Sus scrofa PDXK (Pyridoxal kinase)

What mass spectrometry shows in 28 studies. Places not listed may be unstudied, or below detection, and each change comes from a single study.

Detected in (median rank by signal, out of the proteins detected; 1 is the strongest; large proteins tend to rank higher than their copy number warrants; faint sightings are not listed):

cerebral cortex: no. 280 of 4600 (1 study)
caudate nucleus: no. 560 of 5100 (1 study)
endometrium: no. 600 of 5100 (1 study)
retina: no. 260 of 630 (2 studies, 250 to 270)
pancreas: no. 860 of 6500 (2 studies, 620 to 1100)
lung: no. 590 of 2800 (2 studies, 230 to 950)
jejunum: no. 680 of 3500 (1 study)
adenohypophysis: no. 610 of 2600 (1 study)
duodenum: no. 720 of 3500 (1 study)
distal colon: no. 700 of 3200 (1 study)
lung: no. 820 of 4200 (2 studies, 720 to 930)
jejunum: no. 470 of 1300 (1 study)
left atrium: no. 960 of 5200 (1 study)
lung lower lobe: no. 780 of 3200 (1 study)
pancreatic ductal organoids: no. 1300 of 8300 (1 study)
ileum: no. 810 of 3300 (1 study)
right ventricle: no. 1000 of 5000 (1 study)
right atrium: no. 1100 of 5200 (1 study)
jejunum (Sus scrofa domesticus with Porcine epidemic diarrhea virus): no. 520 of 1300 (1 study)
small intestine submucosa: no. 550 of 1300 (1 study)
kidney: no. 900 of 3300 (1 study)
left ventricle: no. 1100 of 5000 (1 study)
peripheral blood mononuclear cells: no. 870 of 2800 (1 study)
lung upper lobe: no. 920 of 2900 (1 study)
longissimus dorsi muscle: no. 1300 of 5100 (1 study)
heart left ventricle: no. 1100 of 3500 (1 study)
liver: no. 1200 of 3700 (2 studies, 1100 to 1200)
cecum: no. 1200 of 3500 (1 study)
airway leukocytes: no. 1000 of 2400 (1 study)
vocal fold: no. 870 of 1600 (1 study)
stomach pylorus: no. 1200 of 3000 (1 study)
stomach fundus: no. 1100 of 2400 (1 study)
proximal colon: no. 1500 of 3500 (1 study)
breast: no. 1200 of 2200 (1 study)
skeletal muscle (thigh): no. 1100 of 1700 (1 study)
skeletal muscle: no. 1300 of 2100 (1 study)
anterior pituitary cells: no. 2400 of 6400 (1 study)
granulosa cells: no. 2700 of 4300 (1 study)

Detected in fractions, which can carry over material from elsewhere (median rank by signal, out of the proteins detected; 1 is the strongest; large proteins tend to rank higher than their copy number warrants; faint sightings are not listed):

kidney, cytosol: no. 360 of 1600 (1 study)

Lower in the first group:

6 months vs 0 months old, large-body Lijiang pigs — longissimus dorsi muscle of large-body Lijiang pigs — 2.3x (n=3)